**Ornithine carbamoyltransferase subunit I (argI), Escherichia coli [P04391]**

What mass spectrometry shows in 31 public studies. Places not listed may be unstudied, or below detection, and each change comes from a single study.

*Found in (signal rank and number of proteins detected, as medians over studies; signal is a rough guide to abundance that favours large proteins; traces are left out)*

• cultured cells  rank 430 of 1500 (24 studies, middle half 250 to 720)
• cultured cells (Escherichia coli with Piromyces finnis)  rank 1100 of 1600 (1 study)

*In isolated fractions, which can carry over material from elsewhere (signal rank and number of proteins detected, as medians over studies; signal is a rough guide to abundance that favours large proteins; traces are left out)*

• culture medium (Escherichia phage lambda with Escherichia coli)  rank 240 of 1500 (1 study)
• cultured cells, soluble fraction  rank 300 of 2100 (1 study)
• cultured cells, protein aggregates  rank 520 of 2400 (1 study)
• cultured cells, insoluble fraction  rank 570 of 2100 (1 study)

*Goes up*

• Escherichia coli W3110 Δrha cells carrying a rhamnose-inducible expression vector, grown in LB; periplasmic hGH production (DsbA signal peptide) vs empty vector: quantified only in DsbA-hGH (n=3)
• Escherichia coli W3110 Δrha cells carrying a rhamnose-inducible expression vector, grown in LB; periplasmic hGH production (Hbp signal peptide) vs empty vector: quantified only in Hbp-hGH (n=3)
• Escherichia coli W3110 Δrha cells carrying a rhamnose-inducible expression vector, grown in LB; periplasmic hGH production (PhoA signal peptide) vs empty vector: quantified only in PhoA-hGH (n=3)
• Escherichia coli clinical strain B36 cells; human serum vs RPMI medium, 2 h: 10× (n=6)
• Escherichia coli clinical strain MS14384 cells; human serum vs RPMI medium, 2 h: 3.8× (n=6)
• uropathogenic Escherichia coli CFT073 cells grown in MOPS glucose minimal medium; fur deletion vs wild type, anaerobic growth: 1.6× (n=3)
• Escherichia coli K-12 DH5α cells grown in M9LB medium; early stationary phase vs exponential phase: 7.3× (n=3)
• OOPS interphase (protein-RNA adducts) from UV-cross-linked Escherichia coli K-12 DH5α cells grown in M9LB medium; early stationary phase vs exponential phase: 3.3× (n=3)
• engineered formatotrophic Escherichia coli K4 strains carrying the mevalonate pathway plasmid; evolved K4Me1 vs K4e parental strain, during mevalonate production: 1.5× (n=4)
• Escherichia coli BW25113 cells grown in M9 minimal medium; argR deletion vs wild type, both in glucose: 19× (n=3)
• Escherichia coli BW25113 cells grown in M9 minimal medium; argR deletion vs wild type, both in glucose plus L-arginine: 2300× (n=3)
• Escherichia coli BW25113 cells grown in M9 minimal medium; argR deletion vs wild type, both in glucose plus casamino acids: 3700× (n=3)
• engineered E. coli strain MX203 cultures; 0.5 mM IPTG vs no IPTG, phaB plasmid: 1.9× (n=3)

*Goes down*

• uropathogenic Escherichia coli CFT073 cells grown in MOPS glucose minimal medium; aerobic vs anaerobic growth, wild type: 2.2× (n=3)
• extraintestinal pathogenic Escherichia coli strain UTI89 grown in LB to mid-log phase; miaA deletion vs wild type: 3.9× (n=3)
• Escherichia coli K-12 DH5α cells grown in M9LB medium; exponential phase vs lag phase: 1.6× (n=3)
• engineered formatotrophic Escherichia coli K4 strains; K4M* strain vs K4e parental strain: 1.6× (n=3)
• Escherichia coli BW25113 cells grown in M9 minimal medium; glucose plus L-arginine vs glucose only, wild type: 130× (n=3)
• Escherichia coli BW25113 cells grown in M9 minimal medium; glucose plus casamino acids vs glucose only, wild type: 210× (n=3)
• Escherichia coli BW25113 cells grown in Mueller Hinton broth, exponential phase; tolC ybjP double deletion vs wild type, exponential phase: 1.8× (n=3)
• Escherichia coli BW25113 cells grown in Mueller Hinton broth, stationary phase; tolC ybjP double deletion vs wild type, stationary phase: 4× (n=3)
• soluble fraction of E. coli delta metC cells grown in minimal medium to stationary phase; Resc4 expression vs natural metC expression: 1.5× (n=3)
• Escherichia coli K-12 MG1655 cells in late stationary phase LB culture; tsp deletion vs wild type: 2.7× (n=3)

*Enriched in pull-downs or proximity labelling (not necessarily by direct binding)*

• probe-labelled proteins enriched from live Escherichia coli K12 ΔpdxJ cells; PL8 probe enrichment vs DMSO: 3.1× (n=3)